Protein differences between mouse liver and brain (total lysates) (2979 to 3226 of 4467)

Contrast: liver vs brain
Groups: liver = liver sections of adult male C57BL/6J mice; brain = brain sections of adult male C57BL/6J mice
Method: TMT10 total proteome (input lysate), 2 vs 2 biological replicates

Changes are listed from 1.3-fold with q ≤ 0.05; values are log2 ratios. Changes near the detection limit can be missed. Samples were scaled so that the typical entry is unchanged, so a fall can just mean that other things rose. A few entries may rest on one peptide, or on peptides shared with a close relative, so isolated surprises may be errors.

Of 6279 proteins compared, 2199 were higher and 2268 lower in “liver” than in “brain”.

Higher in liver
symbol,protein_id,name,log2_ratio,replicates_agreeing
Ctsb,P10605,Cathepsin B,+1.0,2/2
Tbc1d8b,A3KGB4,TBC1 domain family member 8B,+0.9,2/2
Mydgf,Q9CPT4,Myeloid-derived growth factor,+0.9,2/2
Sdsl,Q8R238,Serine dehydratase-like,+0.9,2/2
Lifr,P42703,Leukemia inhibitory factor receptor,+0.9,2/2
Pls3,B1AX58,Plastin-3,+0.9,2/2
Trip11,E9Q512,Protein Trip11,+0.9,2/2
Cyp2b10,P12791,Cytochrome P450 2B10,+0.9,2/2
Ech1,O35459,"Delta(3,5)-Delta(2,4)-dienoyl-CoA isomerase, mitochondrial",+0.9,2/2
Slc12a7,Q9WVL3,Solute carrier family 12 member 7,+0.9,2/2
H2bc14,B2RTK3,Histone H2B,+0.9,2/2
Igbp1,Q61249,Immunoglobulin-binding protein 1,+0.9,2/2
Naca,P70670,"Nascent polypeptide-associated complex subunit alpha, muscle-specific form",+0.9,2/2
Slc43a3,A2AVZ9,Equilibrative nucleobase transporter 1,+0.9,2/2
Des,P31001,Desmin,+0.9,2/2
Cwc22,B1AYU4,Pre-mRNA-splicing factor CWC22 homolog,+0.9,2/2
Mospd2,B1AU74,Motile sperm domain-containing protein 2,+0.9,2/2
Neu1,O35657,Sialidase-1,+0.9,2/2
Alg14,A0A0G2JEH5,UDP-N-acetylglucosamine transferase subunit ALG14 homolog,+0.9,2/2
Sgpp1,Q3UDY2,Sphingosine-1-phosphate phosphatase 1,+0.9,2/2
Mrps22,Q9CXW2,Small ribosomal subunit protein mS22,+0.9,2/2
P2rx4,D3YYR5,P2X purinoceptor 4,+0.9,2/2
Lrrc41,Q8K1C9,Leucine-rich repeat-containing protein 41,+0.9,2/2
Hexim1,Q8R409,Protein HEXIM1,+0.9,2/2
Slc47a1,Q8K0H1,Multidrug and toxin extrusion protein 1,+0.9,2/2
Iglv1,A0A075B663,Protein Iglv1,+0.9,2/2
Vmp1,Q99KU0,Vacuole membrane protein 1,+0.9,2/2
Coq9,F6SFF5,"Ubiquinone biosynthesis protein COQ9, mitochondrial",+0.9,2/2
Ascc3,E9PZJ8,Activating signal cointegrator 1 complex subunit 3,+0.9,2/2
Epb41,A2A841,Protein 4.1,+0.9,2/2
Mtif2,Q91YJ5,"Translation initiation factor IF-2, mitochondrial",+0.9,2/2
Zbtb8os,B2KGA7,Protein archease,+0.9,2/2
C1rb,Q8CFG9,Complement C1r-B subcomponent,+0.9,2/2
Emc3,Q99KI3,ER membrane protein complex subunit 3,+0.9,2/2
Fem1c,B2RRW5,Fem-1 homolog c (C.elegans),+0.9,2/2
Rnh1,Q91VI7,Ribonuclease inhibitor,+0.9,2/2
Metap1,Q4VAA9,Methionine aminopeptidase 1,+0.9,2/2
Ptrh2,Q8R2Y8,"Peptidyl-tRNA hydrolase 2, mitochondrial",+0.9,2/2
Mrpl37,Q921S7,Large ribosomal subunit protein mL37,+0.9,2/2
Ptgr1,Q91YR9,Prostaglandin reductase 1,+0.9,2/2
Atp13a1,Q9EPE9,Endoplasmic reticulum transmembrane helix translocase,+0.9,2/2
Tm9sf3,Q9ET30,Transmembrane 9 superfamily member 3,+0.9,2/2
Ralgapa2,A0A0A0MQD7,Ral GTPase-activating protein subunit alpha-2,+0.9,2/2
Rsu1,A2AUR7,Ras suppressor protein 1,+0.9,2/2
Trim56,A0A0R4J0Q6,E3 ubiquitin-protein ligase TRIM56,+0.9,2/2
Nucb1,Q02819,Nucleobindin-1,+0.9,2/2
Mrps17,Q9CQE3,Small ribosomal subunit protein uS17m,+0.9,2/2
Sat2,Q6P8J2,Thialysine N-epsilon-acetyltransferase,+0.9,2/2
Dnpep,Q3TVK3,Aspartyl aminopeptidase,+0.9,2/2
Cul4a,Q3TCH7,Cullin-4A,+0.9,2/2
Mtdh,F6ZQL0,Protein LYRIC,+0.9,2/2
Usp3,G3UZF0,Ubiquitin carboxyl-terminal hydrolase 3,+0.9,2/2
Fars2,Q99M01,"Phenylalanine--tRNA ligase, mitochondrial",+0.9,2/2
Ppip5k2,E9Q9J4,Inositol hexakisphosphate and diphosphoinositol-pentakisphosphate kinase 2,+0.9,2/2
Tm9sf1,D3YWH4,Transmembrane 9 superfamily member,+0.9,2/2
Mtrex,Q9CZU3,Exosome RNA helicase MTR4,+0.9,2/2
Agt,P11859,Angiotensinogen,+0.9,2/2
Pf4,A0A0J9YTR7,"Chemokine (C-X-C motif) ligand 4, isoform CRA_a",+0.9,2/2
Stard3,Q544C3,"START domain containing 3, isoform CRA_c",+0.9,2/2
Pex12,Q5SWQ8,Peroxisome assembly protein 12,+0.9,2/2
Tmed4,Q8R1V4,Transmembrane emp24 domain-containing protein 4,+0.9,2/2
Eif2s1,Q6ZWX6,Eukaryotic translation initiation factor 2 subunit 1,+0.9,2/2
Eif6,O55135,Eukaryotic translation initiation factor 6,+0.9,2/2
Rin3,P59729,Ras and Rab interactor 3,+0.9,2/2
Itgb1,P09055,Integrin beta-1,+0.9,2/2
Sephs1,Q8BH69,"Selenide, water dikinase 1",+0.9,2/2
Eif4e,A0A0G2JGT5,Eukaryotic translation initiation factor 4E,+0.9,2/2
Abhd11,D3YYK0,"Abhydrolase domain containing 11, isoform CRA_b",+0.9,2/2
Nktr,P30415,NK-tumor recognition protein,+0.9,2/2
Met,F8VQL0,Hepatocyte growth factor receptor,+0.9,2/2
Hspd1,P63038,"60 kDa heat shock protein, mitochondrial",+0.9,2/2
Gpld1,Q8VCU2,Glycosylphosphatidylinositol specific phospholipase D1,+0.9,2/2
Pgd,Q9DCD0,"6-phosphogluconate dehydrogenase, decarboxylating",+0.9,2/2
Zmpste24,B9EHY2,CAAX prenyl protease 1 homolog,+0.9,2/2
Lmf2,Q8C3X8,Lipase maturation factor 2,+0.9,2/2
Hmga1,P17095,High mobility group protein HMG-I/HMG-Y,+0.9,2/2
Pan2,Q8BGF7,PAN2-PAN3 deadenylation complex catalytic subunit Pan2,+0.9,2/2
Man1a2,A0A0G2JGT9,"Mannosyl-oligosaccharide 1,2-alpha-mannosidase IB",+0.9,2/2
Qsox1,Q8BND5,Sulfhydryl oxidase 1,+0.9,2/2
Mrpl19,Q9D338,Large ribosomal subunit protein bL19m,+0.9,2/2
Itga1,Q3V3R4,Integrin alpha-1,+0.9,2/2
Dpp3,Q99KK7,Dipeptidyl peptidase 3,+0.9,2/2
Farsa,E9PWY9,Phenylalanine--tRNA ligase alpha subunit,+0.9,2/2
Alg10b,Q3UGP8,"Dol-P-Glc:Glc(2)Man(9)GlcNAc(2)-PP-Dol alpha-1,2-glucosyltransferase",+0.9,2/2
Zfp800,B7ZMR9,"MCG12507, isoform CRA_a",+0.9,2/2
Eef1g,Q4FZK2,Elongation factor 1-gamma,+0.9,2/2
Mmab,D3Z1G7,"Cob(I)yrinic acid a,c-diamide adenosyltransferase, mitochondrial",+0.9,2/2
Ncln,D3YU17,Nicalin,+0.9,2/2
Slc7a2,E9QJY0,Cationic amino acid transporter 2,+0.9,2/2
Ufsp2,Q99K23,Ufm1-specific protease 2,+0.9,2/2
Pabpc4,A3KFU5,Polyadenylate-binding protein,+0.9,2/2
Tagln2,Q9WVA4,Transgelin-2,+0.9,2/2
Apool,Q78IK4,MICOS complex subunit Mic27,+0.9,2/2
Rbms1,E9PZ21,"RNA-binding motif, single-stranded-interacting protein 1",+0.9,2/2
Psma7,Q542H2,Proteasome subunit alpha type,+0.9,2/2
Smpdl3a,P70158,Cyclic GMP-AMP phosphodiesterase SMPDL3A,+0.9,2/2
Mipep,A6H611,Mitochondrial intermediate peptidase,+0.9,2/2
Ca5b,Q9QZA0,"Carbonic anhydrase 5B, mitochondrial",+0.9,2/2
Pik3c2a,F8VPL2,Phosphatidylinositol 4-phosphate 3-kinase C2 domain-containing subunit alpha,+0.9,2/2
Stat5b,P42232,Signal transducer and activator of transcription 5B,+0.9,2/2
Srek1ip1,Q4V9W2,Protein SREK1IP1,+0.9,2/2
Lrpprc,Q6PB66,"Leucine-rich PPR motif-containing protein, mitochondrial",+0.9,2/2
Coq3,Q8BMS4,"Ubiquinone biosynthesis O-methyltransferase, mitochondrial",+0.9,2/2
Psmb10,O35955,Proteasome subunit beta type-10,+0.9,2/2
Dnajb12,Q9QYI4,DnaJ homolog subfamily B member 12,+0.9,2/2
Scfd1,Q8BRF7,Sec1 family domain-containing protein 1,+0.9,2/2
Maob,Q8BW75,Amine oxidase [flavin-containing] B,+0.9,2/2
Aprt,P08030,Adenine phosphoribosyltransferase,+0.9,2/2
Tacc2,A0A140LIQ6,Transforming acidic coiled-coil-containing protein 2,+0.9,2/2
Nipsnap1,O55125,Protein NipSnap homolog 1,+0.9,2/2
Rars1,Q9D0I9,"Arginine--tRNA ligase, cytoplasmic",+0.9,2/2
Faf2,Q3TDN2,FAS-associated factor 2,+0.9,2/2
Casp9,Q8C3Q9,Caspase-9,+0.9,2/2
Snap23,A2AKH4,Synaptosomal-associated protein,+0.9,2/2
Hmgb2,P30681,High mobility group protein B2,+0.9,2/2
Ppm1b,Q99NF7,Ppm1b protein,+0.9,2/2
Stk3,Q9JI10,Serine/threonine-protein kinase 3,+0.9,2/2
Tmem260,Q8BMD6,Protein O-mannosyl-transferase TMEM260,+0.9,2/2
Lonp1,Q8CGK3,"Lon protease homolog, mitochondrial",+0.9,2/2
Astn2,Q80Z10,Astrotactin-2,+0.9,2/2
Dpagt1,P42867,UDP-N-acetylglucosamine--dolichyl-phosphate N-acetylglucosaminephosphotransferase,+0.9,2/2
Hacd2,Q9D3B1,Very-long-chain (3R)-3-hydroxyacyl-CoA dehydratase 2,+0.9,2/2
Kri1,F6WIU1,Protein KRI1 homolog,+0.9,2/2
Canx,P35564,Calnexin,+0.9,2/2

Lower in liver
gene_name,accession,name,log2_ratio,replicates_agreeing
Cd82,P40237,CD82 antigen,-1.1,2/2
Alcam,E9Q3Q6,CD166 antigen,-1.1,2/2
Hdhd2,D3YZI3,Haloacid dehalogenase-like hydrolase domain-containing protein 2,-1.1,2/2
Mtmr1,I7HJQ9,Myotubularin-related protein 1,-1.1,2/2
Slc6a2,O55192,Sodium-dependent noradrenaline transporter,-1.1,2/2
Nectin1,Q9JKF6,Nectin-1,-1.1,2/2
Relch,E9QM90,Protein 2310035C23Rik,-1.1,2/2
Mcf2l,D3YUF4,Guanine nucleotide exchange factor DBS,-1.1,2/2
Cul3,Q9JLV5,Cullin-3,-1.1,2/2
Cdipt,A0A0U1RP13,CDP-diacylglycerol--inositol 3-phosphatidyltransferase,-1.1,2/2
Vamp3,P63024,Vesicle-associated membrane protein 3,-1.1,2/2
Usp20,Q8C6M1,Ubiquitin carboxyl-terminal hydrolase 20,-1.1,2/2
Ppp2r5d,Q91V89,Protein Ppp2r5d,-1.1,2/2
Tubgcp2,Q921G8,Gamma-tubulin complex component 2,-1.1,2/2
Tbce,Q8CIV8,Tubulin-specific chaperone E,-1.1,2/2
Rab4a,P56371,Ras-related protein Rab-4A,-1.1,2/2
Ralbp1,Q62172,RalA-binding protein 1,-1.1,2/2
Lyst,G5E8Q0,"Lysosomal trafficking regulator, isoform CRA_a",-1.1,2/2
Arhgef2,H3BJ40,Rho guanine nucleotide exchange factor 2,-1.1,2/2
Folh1,O35409,Glutamate carboxypeptidase 2,-1.1,2/2
Adam9,A0A140LHU0,Disintegrin and metalloproteinase domain-containing protein 9,-1.1,2/2
Eml6,Q5SQM0,Echinoderm microtubule-associated protein-like 6,-1.1,2/2
Prmt1,A0A171KXD3,Protein arginine N-methyltransferase 1,-1.1,2/2
Arl6,O88848,ADP-ribosylation factor-like protein 6,-1.1,2/2
Gltp,D3Z1H9,Glycolipid transfer protein,-1.1,2/2
Ap2a2,P17427,AP-2 complex subunit alpha-2,-1.1,2/2
Tnc,Q80YX1,Tenascin,-1.1,2/2
Usp5,P56399,Ubiquitin carboxyl-terminal hydrolase 5,-1.1,2/2
Prpf40b,A0A0R4J1S2,PRP40 pre-mRNA processing factor 40 homolog B (Yeast),-1.1,2/2
Zyg11b,Q3UFS0,Protein zyg-11 homolog B,-1.1,2/2
Chmp4b,Q9D8B3,Charged multivesicular body protein 4b,-1.1,2/2
Map2k4,P47809,Dual specificity mitogen-activated protein kinase kinase 4,-1.1,2/2
Tfrc,Q542D9,Transferrin receptor protein 1,-1.1,2/2
Tmx3,Q8BXZ1,Protein disulfide-isomerase TMX3,-1.1,2/2
Hnrnpr,Q8VHM5,Heterogeneous nuclear ribonucleoprotein R,-1.1,2/2
Mef2c,A0A0G2JDK0,Myocyte-specific enhancer factor 2C,-1.1,2/2
Exoc8,Q6PGF7,Exocyst complex component 8,-1.1,2/2
Slc1a1,P51906,Excitatory amino acid transporter 3,-1.1,2/2
Ap3d1,O54774,AP-3 complex subunit delta-1,-1.1,2/2
Nudcd3,A0A0A0MQL8,NudC domain-containing protein 3,-1.1,2/2
Nisch,Q80TM9,Nischarin,-1.1,2/2
Pdpk1,F2Z3X6,3-phosphoinositide-dependent protein kinase 1,-1.1,2/2
Lama1,P19137,Laminin subunit alpha-1,-1.1,2/2
Cacng2,O88602,Voltage-dependent calcium channel gamma-2 subunit,-1.1,2/2
Stxbp2,Q548T0,"Syntaxin binding protein 2, isoform CRA_e",-1.1,2/2
Wars1,P32921,"Tryptophan--tRNA ligase, cytoplasmic",-1.1,2/2
Ptpn11,P35235,Tyrosine-protein phosphatase non-receptor type 11,-1.1,2/2
Sdr39u1,Q5M8N4,Epimerase family protein SDR39U1,-1.1,2/2
Ggps1,Q3V0T8,Geranylgeranyl pyrophosphate synthase,-1.1,2/2
Itgam,Q3U1U4,Integrin alpha-M,-1.1,2/2
Tk2,Q8BN51,"Thymidine kinase 2, mitochondrial",-1.1,2/2
Ogfod1,D3YTU2,Prolyl 3-hydroxylase OGFOD1,-1.1,2/2
Lrsam1,Q80ZI6,E3 ubiquitin-protein ligase LRSAM1,-1.1,2/2
Pdxk,Q8K183,Pyridoxal kinase,-1.1,2/2
Slc5a3,Q9JKZ2,Sodium/myo-inositol cotransporter,-1.1,2/2
Exoc2,Q9D4H1,Exocyst complex component 2,-1.1,2/2
Atn1,O35126,Atrophin-1,-1.1,2/2
Vps13a,Q5H8C4,Intermembrane lipid transfer protein VPS13A,-1.1,2/2
Tmem87a,A2AQJ5,Transmembrane protein 87A,-1.1,2/2
Asap2,D3YX85,"Arf-GAP with SH3 domain, ANK repeat and PH domain-containing protein 2",-1.1,2/2
Hnrnph3,D3YWT1,"MCG11326, isoform CRA_b",-1.0,2/2
Sirt5,Q8K2C6,"NAD-dependent protein deacylase sirtuin-5, mitochondrial",-1.0,2/2
Trappc6b,Q9D289,Trafficking protein particle complex subunit 6B,-1.0,2/2
Rap1a,A0A0G2JE52,Ras-related protein Rap-1A,-1.0,2/2
Col4a5,F7CK55,Protein Col4a5,-1.0,2/2
Wdr45,A0A140LHM4,WD repeat domain phosphoinositide-interacting protein 4,-1.0,2/2
Rabep1,O35551,Rab GTPase-binding effector protein 1,-1.0,2/2
Sin3b,Q62141,Paired amphipathic helix protein Sin3b,-1.0,2/2
Rab5a,Q9CQD1,Ras-related protein Rab-5A,-1.0,2/2
Capn2,O08529,Calpain-2 catalytic subunit,-1.0,2/2
Wdfy3,G3UYW1,WD repeat and FYVE domain-containing protein 3,-1.0,2/2
Abca7,E9Q6G4,ATP-binding cassette sub-family A member 7,-1.0,2/2
8030462N17Rik,Q0VAW6,Protein 8030462N17Rik,-1.0,2/2
Ccnyl1,D3YUJ3,Cyclin-Y-like protein 1,-1.0,2/2
Dcaf7,P61963,DDB1- and CUL4-associated factor 7,-1.0,2/2
Kcna2,P63141,Potassium voltage-gated channel subfamily A member 2,-1.0,2/2
Lcmt1,A0A0U1RNF2,Protein Lcmt1,-1.0,2/2
Efcab6,F6RST1,EF-hand calcium-binding domain-containing protein 6,-1.0,2/2
Pank4,Q80YV4,4'-phosphopantetheine phosphatase,-1.0,2/2
Snx12,O70493,Sorting nexin-12,-1.0,2/2
Gmpr,Q9DCZ1,GMP reductase 1,-1.0,2/2
Mcu,Q3UMR5,"Calcium uniporter protein, mitochondrial",-1.0,2/2
Wdr77,D6RIL4,Methylosome protein 50,-1.0,2/2
Uba2,Q9Z1F9,SUMO-activating enzyme subunit 2,-1.0,2/2
Sdcbp,A2AKJ5,Syntenin-1,-1.0,2/2
Cmtr1,Q9DBC3,Cap-specific mRNA (nucleoside-2'-O-)-methyltransferase 1,-1.0,2/2
Ctps1,P70698,CTP synthase 1,-1.0,2/2
Snrk,D3Z1F6,SNF-related serine/threonine-protein kinase,-1.0,2/2
Olfm3,P63056,Noelin-3,-1.0,2/2
Hgs,B1ATZ0,Hepatocyte growth factor-regulated tyrosine kinase substrate,-1.0,2/2
Slc4a2,A0A0R4J101,Anion exchange protein,-1.0,2/2
Idh3g,P70404,"Isocitrate dehydrogenase [NAD] subunit gamma 1, mitochondrial",-1.0,2/2
Slc8a3,S4R2P9,Sodium/calcium exchanger 3,-1.0,2/2
Folr1,E9PXB5,Folate receptor alpha,-1.0,2/2
C1qb,P14106,Complement C1q subcomponent subunit B,-1.0,2/2
Tubb4b,P68372,Tubulin beta-4B chain,-1.0,2/2
Cyld,Q80TQ2,Ubiquitin carboxyl-terminal hydrolase CYLD,-1.0,2/2
Arhgdia,Q99PT1,Rho GDP-dissociation inhibitor 1,-1.0,2/2
Pip5k1a,D3YUY3,Phosphatidylinositol 4-phosphate 5-kinase type-1 alpha,-1.0,2/2
Strip1,Q8C079,Striatin-interacting protein 1,-1.0,2/2
Nccrp1,A0A0A0MQ97,F-box only protein 50,-1.0,2/2
Nif3l1,Q9EQ80,NIF3-like protein 1,-1.0,2/2
Hspa12b,Q9CZJ2,Heat shock 70 kDa protein 12B,-1.0,2/2
Mlst8,Q9DCJ1,Target of rapamycin complex subunit LST8,-1.0,2/2
Sptb,Q3UGX2,Spectrin beta 1,-1.0,2/2
Paox,Q3TXR6,Peroxisomal N(1)-acetyl-spermine/spermidine oxidase,-1.0,2/2
Lamc1,F8VQJ3,Laminin subunit gamma-1,-1.0,2/2
Abcb8,Q9CXJ4,Mitochondrial potassium channel ATP-binding subunit,-1.0,2/2
Macf1,A0A0A0MQH5,Microtubule-actin cross-linking factor 1,-1.0,2/2
Ak1,Q9R0Y5,Adenylate kinase isoenzyme 1,-1.0,2/2
Dlat,Q8BMF4,"Dihydrolipoyllysine-residue acetyltransferase component of pyruvate dehydrogenase complex, mitochondrial",-1.0,2/2
Pcdh1,F7BJK1,Protein Pcdh1,-1.0,2/2
Pofut2,B2RV73,GDP-fucose protein O-fucosyltransferase 2,-1.0,2/2
Ncoa5,Q91W39,Nuclear receptor coactivator 5,-1.0,2/2
Slc17a6,A0A0R4J0A6,"Solute carrier family 17 (Sodium-dependent inorganic phosphate cotransporter), member 6, isoform CRA_a",-1.0,2/2
Adprh,P54923,ADP-ribosylhydrolase ARH1,-1.0,2/2
Rnmt,Q9D0L8,mRNA cap guanine-N(7) methyltransferase,-1.0,2/2
Cspg4,Q8VHY0,Chondroitin sulfate proteoglycan 4,-1.0,2/2
Ube2m,P61082,NEDD8-conjugating enzyme Ubc12,-1.0,2/2
Rab3gap1,Q80UJ7,Rab3 GTPase-activating protein catalytic subunit,-1.0,2/2
J3QP10,J3QP10,Protein Gm5117,-1.0,2/2
Phpt1,Q9DAK9,14 kDa phosphohistidine phosphatase,-1.0,2/2
Msi2,Q920Q6,RNA-binding protein Musashi homolog 2,-1.0,2/2
Dnajb2,Q9QYI5,DnaJ homolog subfamily B member 2,-1.0,2/2